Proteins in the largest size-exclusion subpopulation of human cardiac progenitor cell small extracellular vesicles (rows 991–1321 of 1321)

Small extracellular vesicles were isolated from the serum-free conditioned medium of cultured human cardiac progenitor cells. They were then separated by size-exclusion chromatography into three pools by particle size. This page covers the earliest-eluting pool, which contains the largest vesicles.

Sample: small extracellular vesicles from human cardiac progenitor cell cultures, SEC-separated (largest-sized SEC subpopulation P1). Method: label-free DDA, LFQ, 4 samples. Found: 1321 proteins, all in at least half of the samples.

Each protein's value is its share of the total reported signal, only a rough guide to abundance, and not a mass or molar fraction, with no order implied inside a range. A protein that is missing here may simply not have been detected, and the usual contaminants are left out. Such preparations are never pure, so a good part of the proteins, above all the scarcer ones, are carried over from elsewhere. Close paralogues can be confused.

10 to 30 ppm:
ABCG1 ATP-binding cassette sub-family G member 1	usual location: endoplasmic reticulum and Golgi
ABHD14B Putative protein-lysine deacylase ABHD14B	usual location: cytoplasm and nucleus
ABI2 Abl interactor 2	usual location: cytoplasm and nucleus
ACAN Aggrecan core protein	usual location: secreted and extracellular space
ACP1 Low molecular weight phosphotyrosine protein phosphatase	usual location: cytoplasm
ACVR1 Activin receptor type-1	usual location: membrane
ADI1 Acireductone dioxygenase	usual location: cytoplasm and nucleus
ADSL Adenylosuccinate lyase
ADSS2 Adenylosuccinate synthetase isozyme 2	usual location: cytoplasm and mitochondrion
AHSA1 Activator of 90 kDa heat shock protein ATPase homolog 1	usual location: cytoplasm and cytosol
AK1 Adenylate kinase isoenzyme 1	usual location: cytoplasm
ALDH1A3 Retinaldehyde dehydrogenase 3	usual location: cytoplasm
ALDH9A1 4-trimethylaminobutyraldehyde dehydrogenase	usual location: cytoplasm and cytosol
ANTXR1 Anthrax toxin receptor 1	usual location: cell membrane and cell projection
ANTXR2 Anthrax toxin receptor 2	usual location: cell membrane and endoplasmic reticulum
ARHGAP18 Rho GTPase-activating protein 18	usual location: cytoplasm
ARHGEF7 Rho guanine nucleotide exchange factor 7	usual location: cell junction and focal adhesion
ARL15 ADP-ribosylation factor-like protein 15
ARMT1 Damage-control phosphatase ARMT1
ARRDC1 Arrestin domain-containing protein 1	usual location: cell membrane
ATOX1 Copper transport protein ATOX1
ATRN Attractin	usual location: cell membrane and secreted
B4GALT4 Beta-1,4-galactosyltransferase 4	usual location: Golgi and secreted
BAG2 BAG family molecular chaperone regulator 2
BLMH Bleomycin hydrolase	usual location: cytoplasm and cytoplasmic granule
BMPR2 Bone morphogenetic protein receptor type-2	usual location: cell membrane
BOLA2 BolA-like protein 2	usual location: cytoplasm and nucleus
CA12 Carbonic anhydrase 12	usual location: membrane and cell membrane
CCDC50 Coiled-coil domain-containing protein 50	usual location: cytoplasm
CD274 Programmed cell death 1 ligand 1	usual location: cell membrane and early endosome membrane
CDC42BPA Serine/threonine-protein kinase MRCK alpha	usual location: cytoplasm and cell projection
CDC42SE2 CDC42 small effector protein 2	usual location: cytoplasm and cytoskeleton
CDH11 Cadherin-11	usual location: cell membrane
CHMP1A Charged multivesicular body protein 1a	usual location: cytoplasm and endosome membrane
CHMP1B Charged multivesicular body protein 1b	usual location: cytoplasm and cytosol
CHMP3 Charged multivesicular body protein 3	usual location: cytoplasm and cytosol
CHST14 Carbohydrate sulfotransferase 14	usual location: Golgi
CLDN12 Claudin-12	usual location: cell junction and tight junction
CLTA Clathrin light chain A	usual location: cytoplasmic vesicle membrane and membrane
COL16A1 Collagen alpha-1(XVI) chain	usual location: secreted and extracellular space
COL8A1 Collagen alpha-1(VIII) chain	usual location: secreted and extracellular space
COPE Coatomer subunit epsilon	usual location: cytoplasm and Golgi
COPS2 COP9 signalosome complex subunit 2	usual location: cytoplasm and nucleus
COPS3 COP9 signalosome complex subunit 3	usual location: cytoplasm and nucleus
COPS4 COP9 signalosome complex subunit 4	usual location: cytoplasm and nucleus
COPZ1 Coatomer subunit zeta-1	usual location: cytoplasm and Golgi
CORO1B Coronin-1B	usual location: cytoplasm and cytoskeleton
CPM Carboxypeptidase M	usual location: cell membrane
CSNK1G1 Casein kinase I isoform gamma-1	usual location: cytoplasm
DAAM1 Disheveled-associated activator of morphogenesis 1	usual location: cytoplasm and cytoskeleton
DARS1 Aspartate--tRNA ligase, cytoplasmic	usual location: cytoplasm and cytosol
DBNL Drebrin-like protein	usual location: cytoplasm and cytoskeleton
DCTN1 Dynactin subunit 1	usual location: cytoplasm and cytoskeleton
DCUN1D3 DCN1-like protein 3	usual location: cell membrane and cytoplasm
DDAH1 N(G),N(G)-dimethylarginine dimethylaminohydrolase 1
DIAPH1 Protein diaphanous homolog 1	usual location: cell membrane and cell projection
DIP2A Disco-interacting protein 2 homolog A	usual location: cell membrane and mitochondrion
DKK3 Dickkopf-related protein 3	usual location: secreted
DNAJB11 DnaJ homolog subfamily B member 11	usual location: endoplasmic reticulum
DNM2 Dynamin-2	usual location: cytoplasm and cytoskeleton
DPP4 Dipeptidyl peptidase 4	usual location: secreted and cell membrane
DST Dystonin	usual location: cytoplasm and cytoskeleton
DYNLT1 Dynein light chain Tctex-type 1	usual location: Golgi and cytoplasm
EEF1B2 Elongation factor 1-beta
EFHD2 EF-hand domain-containing protein D2	usual location: membrane raft
EFNB2 Ephrin-B2	usual location: cell membrane and cell junction
EIF3E Eukaryotic translation initiation factor 3 subunit E	usual location: cytoplasm and nucleus
EIF3H Eukaryotic translation initiation factor 3 subunit H	usual location: cytoplasm
EIF3I Eukaryotic translation initiation factor 3 subunit I	usual location: cytoplasm
EIF3K Eukaryotic translation initiation factor 3 subunit K	usual location: nucleus and cytoplasm
EIF3L Eukaryotic translation initiation factor 3 subunit L	usual location: cytoplasm
EIF4G1 Eukaryotic translation initiation factor 4 gamma 1	usual location: cytoplasm and nucleus
ELOB Elongin-B	usual location: nucleus
EREG Proepiregulin	usual location: secreted and extracellular space
FAP Prolyl endopeptidase FAP	usual location: cell surface and cell membrane
FARSB Phenylalanine--tRNA ligase beta subunit	usual location: cytoplasm
FBLIM1 Filamin-binding LIM protein 1	usual location: cell junction and focal adhesion
FBN2 Fibrillin-2	usual location: secreted and extracellular space
FDPS Farnesyl pyrophosphate synthase	usual location: cytoplasm
FKBP4 Peptidyl-prolyl cis-trans isomerase FKBP4	usual location: cytoplasm and cytosol
FRMD8 FERM domain-containing protein 8	usual location: cytoplasm and cytosol
FZD6 Frizzled-6	usual location: membrane and cell membrane
G3BP1 Ras GTPase-activating protein-binding protein 1	usual location: cytoplasm and cytosol
GALK1 Galactokinase
GGT3P/GGT2P/GGT1 Putative glutathione hydrolase 3 proenzyme	usual location: membrane
GLIPR1 Glioma pathogenesis-related protein 1	usual location: membrane
GLOD4 Glyoxalase domain-containing protein 4	usual location: mitochondrion
GMPPB Mannose-1-phosphate guanylyltransferase catalytic subunit beta	usual location: cytoplasm
GMPS GMP synthase [glutamine-hydrolyzing]	usual location: cytoplasm and cytosol
GNA12 Guanine nucleotide-binding protein subunit alpha-12	usual location: cell membrane and lateral cell membrane
GNPNAT1 Glucosamine 6-phosphate N-acetyltransferase	usual location: Golgi and endosome membrane
GPR149 Probable G-protein coupled receptor 149	usual location: cell membrane
GPS1 COP9 signalosome complex subunit 1	usual location: cytoplasm and nucleus
HINT3 Adenosine 5'-monophosphoramidase HINT3	usual location: cytoplasm and nucleus
HSPA6/HSPA7 Heat shock 70 kDa protein 6
HSPA9 Stress-70 protein, mitochondrial	usual location: mitochondrion and nucleus
HYDIN Hydrocephalus-inducing protein homolog	usual location: cell projection and cilium
IDH1 Isocitrate dehydrogenase [NADP] cytoplasmic	usual location: cytoplasm and cytosol
IGF2BP3 Insulin-like growth factor 2 mRNA-binding protein 3	usual location: nucleus and cytoplasm
IL1RAP Interleukin-1 receptor accessory protein	usual location: cell membrane and secreted
ILF2 Interleukin enhancer-binding factor 2	usual location: nucleus and nucleolus
ILF3 Interleukin enhancer-binding factor 3	usual location: nucleus and nucleolus
IMPA1 Inositol monophosphatase 1	usual location: cytoplasm
IPO7 Importin-7	usual location: cytoplasm and nucleus
ITGA10 Integrin alpha-10	usual location: membrane
ITGB8 Integrin beta-8	usual location: cell membrane
ITPA Inosine triphosphate pyrophosphatase	usual location: cytoplasm
JPT1 Jupiter microtubule associated homolog 1	usual location: nucleus and cytoplasm
KARS1 Lysine--tRNA ligase	usual location: cytoplasm and cytosol
KPNA3 Importin subunit alpha-4	usual location: cytoplasm and nucleus
KPNA6/KPNA5/KPNA1 Importin subunit alpha-7
KRT7 Keratin, type II cytoskeletal 7	usual location: cytoplasm
LAMTOR2 Ragulator complex protein LAMTOR2	usual location: late endosome membrane and lysosome
LMNA Prelamin-A/C	usual location: nucleus and nucleoplasm
LPXN Leupaxin	usual location: cytoplasm and cell junction
LRRN4 Leucine-rich repeat neuronal protein 4	usual location: membrane
LTBP3 Latent-transforming growth factor beta-binding protein 3	usual location: secreted and extracellular space
MAMDC2 MAM domain-containing protein 2	usual location: secreted and extracellular space
MAN1A1 Mannosyl-oligosaccharide 1,2-alpha-mannosidase IA	usual location: Golgi
MAP1LC3B/MAP1LC3B2 Microtubule-associated protein 1 light chain 3 beta	usual location: cytoplasmic vesicle and autophagosome membrane
MAPRE1 Microtubule-associated protein RP/EB family member 1	usual location: cytoplasm and cytoskeleton
MAT2A S-adenosylmethionine synthase isoform type-2
MATN3 Matrilin-3	usual location: secreted
MBP Myelin basic protein	usual location: myelin membrane and nucleus
MEMO1 Protein MEMO1
MGAT2 Alpha-1,6-mannosyl-glycoprotein 2-beta-N-acetylglucosaminyltransferase	usual location: Golgi
MGRN1 E3 ubiquitin-protein ligase MGRN1	usual location: early endosome and cytoplasm
MICA MHC class I polypeptide-related sequence A	usual location: cell membrane and cytoplasm
MMP1 Interstitial collagenase	usual location: secreted and extracellular space
MPST 3-mercaptopyruvate sulfurtransferase	usual location: cytoplasm and mitochondrion
MVB12B Multivesicular body subunit 12B	usual location: endosome and late endosome membrane
NAGK N-acetyl-D-glucosamine kinase
NAP1L4 Nucleosome assembly protein 1-like 4	usual location: nucleus and cytoplasm
NCAM2 Neural cell adhesion molecule 2	usual location: cell membrane
NDRG3 Protein NDRG3
NOTCH3 Neurogenic locus notch homolog protein 3	usual location: cell membrane and nucleus
NPC1 NPC intracellular cholesterol transporter 1	usual location: late endosome membrane and lysosome
NUDC Nuclear migration protein nudC	usual location: cytoplasm and cytoskeleton
NUMBL Numb-like protein	usual location: cytoplasm
PDGFC Platelet-derived growth factor C	usual location: cytoplasm and cytosol
PDGFRA Platelet-derived growth factor receptor alpha	usual location: cell membrane and cell projection
PDLIM5 PDZ and LIM domain protein 5	usual location: postsynaptic density and presynapse
PFAS Phosphoribosylformylglycinamidine synthase	usual location: cytoplasm
PFDN2 Prefoldin subunit 2	usual location: nucleus and cytoplasm
PFDN4 Prefoldin subunit 4	usual location: nucleus and cytoplasm
PGAP6 Post-GPI attachment to proteins factor 6	usual location: cell membrane and lysosome
PHLDA1 Pleckstrin homology-like domain family A member 1	usual location: cytoplasm and cytoplasmic vesicle
PHLDA2 Pleckstrin homology-like domain family A member 2	usual location: cytoplasm and membrane
PHLDA3 Pleckstrin homology-like domain family A member 3	usual location: cytoplasm and membrane
PPP2R5D/PPP2R5C Serine/threonine-protein phosphatase 2A 56 kDa regulatory subunit delta isoform	usual location: cytoplasm and nucleus
PRDX5 Peroxiredoxin-5, mitochondrial	usual location: mitochondrion and cytoplasm
PRKAR1A cAMP-dependent protein kinase type I-alpha regulatory subunit	usual location: cell membrane
PRKCA Protein kinase C alpha type	usual location: cytoplasm and cell membrane
PRMT1 Protein arginine N-methyltransferase 1	usual location: nucleus and nucleoplasm
PSMA2 Proteasome subunit alpha type-2	usual location: cytoplasm and nucleus
PSMA3 Proteasome subunit alpha type-3	usual location: cytoplasm and nucleus
PSMB1 Proteasome subunit beta type-1	usual location: cytoplasm and nucleus
PSMC2 26S proteasome regulatory subunit 7	usual location: cytoplasm
PSMC4 26S proteasome regulatory subunit 6B	usual location: cytoplasm and nucleus
PSMC5 26S proteasome regulatory subunit 8	usual location: cytoplasm and nucleus
PSMD13 26S proteasome non-ATPase regulatory subunit 13
PSMD3 26S proteasome non-ATPase regulatory subunit 3
PSMD5 26S proteasome non-ATPase regulatory subunit 5
PTPN11 Tyrosine-protein phosphatase non-receptor type 11	usual location: cytoplasm and nucleus
PXN Paxillin	usual location: cytoplasm and cytoskeleton
RAB27B Ras-related protein Rab-27B	usual location: membrane and late endosome
RAD23B UV excision repair protein RAD23 homolog B	usual location: nucleus and cytoplasm
RELL1 RELT-like protein 1	usual location: cell membrane
RHOQ Rho-related GTP-binding protein RhoQ	usual location: cytoplasm and cell membrane
RIC8A Chaperone Ric-8A	usual location: cytoplasm and cell cortex
RIPOR1 Rho family-interacting cell polarization regulator 1	usual location: cytoplasm and Golgi
RPL19 Large ribosomal subunit protein eL19	usual location: cytoplasm
RPL22 Large ribosomal subunit protein eL22	usual location: cytoplasm
RPL26L1/RPL26 Ribosomal protein uL24-like
RPL28 Large ribosomal subunit protein eL28	usual location: cytoplasm
RPL30 Large ribosomal subunit protein eL30	usual location: cytoplasm
RPL32 Large ribosomal subunit protein eL32	usual location: cytoplasm
RPL9 Large ribosomal subunit protein uL6	usual location: cytoplasm
RPS10/RPS10P5 Small ribosomal subunit protein eS10	usual location: cytoplasm and nucleus
RPS12 Small ribosomal subunit protein eS12	usual location: cytoplasm and nucleus
RPS25 Small ribosomal subunit protein eS25	usual location: cytoplasm
RPS27L Ribosomal protein eS27-like
RTCB RNA-splicing ligase RtcB homolog	usual location: nucleus and cytoplasm
RTRAF RNA transcription, translation and transport factor protein	usual location: nucleus and cytoplasm
RUVBL2 RuvB-like 2	usual location: nucleus and nucleoplasm
SCAMP3 Secretory carrier-associated membrane protein 3	usual location: membrane
SEC23A Protein transport protein Sec23A	usual location: cytoplasmic vesicle and copii-coated vesicle membrane
SEC31A Protein transport protein Sec31A	usual location: cytoplasm and cytoplasmic vesicle
SEPTIN9 Septin-9	usual location: cytoplasm and cytoskeleton
SERPINF1 Pigment epithelium-derived factor	usual location: secreted and melanosome
SMAD3/SMAD2 Mothers against decapentaplegic homolog 3	usual location: cytoplasm and nucleus
SMURF2/SMURF1 E3 ubiquitin-protein ligase SMURF2	usual location: nucleus and cytoplasm
SNAP29 Synaptosomal-associated protein 29	usual location: cytoplasm and Golgi
SNX33 Sorting nexin-33	usual location: cytoplasm and cytosol
SNX6 Sorting nexin-6	usual location: early endosome and early endosome membrane
SNX9 Sorting nexin-9	usual location: cytoplasmic vesicle membrane and cell membrane
SQSTM1 Sequestosome-1	usual location: cytoplasmic vesicle and autophagosome
SRGAP1 SLIT-ROBO Rho GTPase-activating protein 1
SRSF3 Serine/arginine-rich splicing factor 3	usual location: nucleus and cytoplasm
STAM2 Signal transducing adapter molecule 2	usual location: cytoplasm and early endosome membrane
STEAP3 Metalloreductase STEAP3	usual location: endosome membrane
STK38 Serine/threonine-protein kinase 38	usual location: nucleus and cytoplasm
SYNCRIP/HNRNPR Heterogeneous nuclear ribonucleoprotein Q	usual location: cytoplasm and microsome
SYNE2 Nesprin-2	usual location: nucleus and sarcoplasmic reticulum membrane
TALDO1 Transaldolase	usual location: nucleus and cytoplasm
TBC1D10B TBC1 domain family member 10B	usual location: cytoplasm and cell membrane
TBCB Tubulin-folding cofactor B	usual location: cytoplasm and cytoskeleton
TIGAR Fructose-2,6-bisphosphatase TIGAR	usual location: cytoplasm and nucleus
TIPRL TIP41-like protein	usual location: cytoplasm
TJP2 Tight junction protein 2	usual location: cell junction and adherens junction
TMED7 Transmembrane emp24 domain-containing protein 7	usual location: endoplasmic reticulum and Golgi
TMED9 Transmembrane emp24 domain-containing protein 9	usual location: endoplasmic reticulum and Golgi
TMEM132A Transmembrane protein 132A	usual location: Golgi and endoplasmic reticulum
TMEM30A Cell cycle control protein 50A	usual location: membrane and cell membrane
TNFAIP2 Tumor necrosis factor alpha-induced protein 2
TNFRSF12A Tumor necrosis factor receptor superfamily member 12A	usual location: membrane
TOM1L1 TOM1-like protein 1	usual location: Golgi and endosome membrane
TPM3 Tropomyosin alpha-3 chain	usual location: cytoplasm and cytoskeleton
TRIP10 Cdc42-interacting protein 4	usual location: cytoplasm and cytoskeleton
TRIP6 Thyroid receptor-interacting protein 6	usual location: cytoplasm and cytoskeleton
TTLL12 Tubulin--tyrosine ligase-like protein 12	usual location: cytoplasm and midbody
TWF1 Twinfilin-1	usual location: cytoplasm and cytoskeleton
TXNL1 Thioredoxin-like protein 1	usual location: cytoplasm and nucleus
TYK2 Non-receptor tyrosine-protein kinase TYK2
UBA6 Ubiquitin-like modifier-activating enzyme 6
UBE2K Ubiquitin-conjugating enzyme E2 K	usual location: cytoplasm
UBE2M NEDD8-conjugating enzyme Ubc12
UBE2V2 Ubiquitin-conjugating enzyme E2 variant 2
UBE2Z Ubiquitin-conjugating enzyme E2 Z	usual location: cytoplasm and nucleus
USP47 Ubiquitin carboxyl-terminal hydrolase 47	usual location: cytoplasm
UXS1 UDP-glucuronic acid decarboxylase 1	usual location: Golgi
VANGL1 Vang-like protein 1	usual location: cell membrane
VPS25 Vacuolar protein-sorting-associated protein 25	usual location: cytoplasm and endosome membrane
VPS29 Vacuolar protein sorting-associated protein 29	usual location: cytoplasm and membrane
VPS36 Vacuolar protein-sorting-associated protein 36	usual location: cytoplasm and endosome
WDR20 WD repeat-containing protein 20	usual location: cytoplasm and nucleus
WDR48 WD repeat-containing protein 48	usual location: nucleus and cytoplasm
XPNPEP1 Xaa-Pro aminopeptidase 1	usual location: cytoplasm and cytosol
XRCC6 X-ray repair cross-complementing protein 6	usual location: nucleus and chromosome
ZNF544 Zinc finger protein 544	usual location: nucleus

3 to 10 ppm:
ADCY7 Adenylate cyclase type 7	usual location: membrane
ADGRL3 Adhesion G protein-coupled receptor L3	usual location: cell membrane and postsynaptic cell membrane
AHCYL1/AHCYL2 S-adenosylhomocysteine hydrolase-like protein 1	usual location: endoplasmic reticulum and cytoplasm
AKAP12 A-kinase anchor protein 12	usual location: cytoplasm and cell cortex
ANKRD50 Ankyrin repeat domain-containing protein 50	usual location: endosome
ATXN10 Ataxin-10	usual location: cytoplasm and perinuclear region
AZGP1 Zinc-alpha-2-glycoprotein	usual location: secreted
BTN3A3/BTN3A2/BTN3A1 Butyrophilin subfamily 3 member A3	usual location: cell membrane
BZW1 eIF5-mimic protein 2
CALD1 Caldesmon	usual location: cytoplasm and cytoskeleton
CCNYL1 Cyclin-Y-like protein 1	usual location: cell membrane
CD248 Endosialin	usual location: membrane
CSF1 Macrophage colony-stimulating factor 1	usual location: cell membrane and secreted
CSK Tyrosine-protein kinase CSK	usual location: cytoplasm and cell membrane
CSNK2B Casein kinase II subunit beta	usual location: nucleus
CUL2 Cullin-2	usual location: nucleus
CUL4B/CUL4A Cullin-4B	usual location: cytoplasm and nucleus
CYBRD1 Plasma membrane ascorbate-dependent reductase CYBRD1	usual location: cell membrane and apical cell membrane
DCTD Deoxycytidylate deaminase
DCTN2 Dynactin subunit 2	usual location: cytoplasm and cytoskeleton
DENR Density-regulated protein	usual location: cytoplasm
DNAJB2 DnaJ homolog subfamily B member 2	usual location: cytoplasm and nucleus
DSP Desmoplakin	usual location: cell junction and desmosome
EIF4E Eukaryotic translation initiation factor 4E	usual location: cytoplasm and p-body
EIF5 Eukaryotic translation initiation factor 5	usual location: cytoplasm
EPN1 Epsin-1	usual location: cytoplasm and cell membrane
F2R Proteinase-activated receptor 1	usual location: cell membrane
FKBP3 Peptidyl-prolyl cis-trans isomerase FKBP3	usual location: nucleus
GALE UDP-glucose 4-epimerase
GALNT6 Polypeptide N-acetylgalactosaminyltransferase 6	usual location: Golgi
GCN1 Stalled ribosome sensor GCN1	usual location: cytoplasm
GFUS GDP-L-fucose synthase
GRB2 Growth factor receptor-bound protein 2	usual location: nucleus and cytoplasm
GSTM2 Glutathione S-transferase Mu 2	usual location: cytoplasm
HEBP2 Heme-binding protein 2	usual location: cytoplasm and mitochondrion
IARS1 Isoleucine--tRNA ligase, cytoplasmic	usual location: cytoplasm and cytosol
IFT25 Intraflagellar transport protein 25 homolog	usual location: cell projection and cilium
IPO4 Importin-4	usual location: cytoplasm and nucleus
LAMB2 Laminin subunit beta-2	usual location: secreted and extracellular space
LAP3 Cytosol aminopeptidase	usual location: cytoplasm
LOX Protein-lysine 6-oxidase	usual location: secreted and extracellular space
LOXL1 Lysyl oxidase homolog 1	usual location: secreted and extracellular space
LTA4H Leukotriene A-4 hydrolase	usual location: cytoplasm
LXN Latexin	usual location: cytoplasm
LYZ Lysozyme C	usual location: secreted
MACF1 Microtubule-actin cross-linking factor 1, isoforms 1/2/3/4/5	usual location: cytoplasm and cytoskeleton
MRC2 C-type mannose receptor 2	usual location: membrane
NAXE NAD(P)H-hydrate epimerase	usual location: mitochondrion and secreted
NSF Vesicle-fusing ATPase	usual location: cytoplasm
OXSR1 Serine/threonine-protein kinase OSR1	usual location: cytoplasm
PDE8A High affinity cAMP-specific and IBMX-insensitive 3',5'-cyclic phosphodiesterase 8A
PDLIM1 PDZ and LIM domain protein 1	usual location: cytoplasm and cytoskeleton
PLVAP Plasmalemma vesicle-associated protein	usual location: cell membrane and membrane
PSMD9 26S proteasome non-ATPase regulatory subunit 9
PYCR3 Pyrroline-5-carboxylate reductase 3	usual location: cytoplasm
RAB9A Ras-related protein Rab-9A	usual location: cell membrane and endoplasmic reticulum
ROCK2/ROCK1 Rho-associated protein kinase 2	usual location: cytoplasm and cell membrane
RPL27 Large ribosomal subunit protein eL27	usual location: cytoplasm and cytosol
RPL36 Large ribosomal subunit protein eL36	usual location: cytoplasm and cytosol
SDC4 Syndecan-4	usual location: membrane and secreted
SEC13 Protein SEC13 homolog	usual location: cytoplasmic vesicle and copii-coated vesicle membrane
SEC14L2/SEC14L3 SEC14-like protein 2	usual location: cytoplasm and nucleus
SGTA Small glutamine-rich tetratricopeptide repeat-containing protein alpha	usual location: cytoplasm and nucleus
SLC12A4 Solute carrier family 12 member 4	usual location: cell membrane
SLC38A5 Sodium-coupled neutral amino acid transporter 5	usual location: cell membrane
SLC9A1 Sodium/hydrogen exchanger 1	usual location: cell membrane and basolateral cell membrane
SPART Spartin	usual location: cytoplasm and midbody
STARD3NL STARD3 N-terminal-like protein	usual location: late endosome membrane
SVIP Small VCP/p97-interacting protein	usual location: membrane and smooth endoplasmic reticulum membrane
TCIRG1 V-type proton ATPase 116 kDa subunit a 3	usual location: membrane
TNIP1 TNFAIP3-interacting protein 1	usual location: cytoplasm and nucleus
TPM1 Tropomyosin alpha-1 chain	usual location: cytoplasm and cytoskeleton
TRIM28 Transcription intermediary factor 1-beta	usual location: nucleus
TYMP Thymidine phosphorylase
UCHL3 Ubiquitin carboxyl-terminal hydrolase isozyme L3	usual location: cytoplasm
UROD Uroporphyrinogen decarboxylase	usual location: cytoplasm and cytosol
VWA1 von Willebrand factor A domain-containing protein 1	usual location: secreted and extracellular space
WBP2 WW domain-binding protein 2	usual location: cytoplasm and nucleus
WLS Protein wntless homolog	usual location: Golgi and cytoplasmic vesicle membrane
XRCC5 X-ray repair cross-complementing protein 5	usual location: nucleus and nucleolus
YBX1/YBX2/YBX3 Y-box-binding protein 1	usual location: cytoplasm and nucleus
ZDHHC8 Palmitoyltransferase ZDHHC8	usual location: Golgi and mitochondrion

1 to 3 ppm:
APLP2 Amyloid beta precursor like protein 2	usual location: cell membrane and nucleus
BLVRB Flavin reductase (NADPH)	usual location: cytoplasm
BPNT1 3'(2'),5'-bisphosphate nucleotidase 1
PGM1 Phosphoglucomutase-1	usual location: cytoplasm
PSMB5 Proteasome subunit beta type-5	usual location: cytoplasm and nucleus
PTP4A1 Protein tyrosine phosphatase type IVA 1	usual location: cell membrane and early endosome
QDPR Dihydropteridine reductase
SUGT1 Protein SGT1 homolog	usual location: cytoplasm and nucleus
UTRN Utrophin	usual location: postsynaptic cell membrane and cytoplasm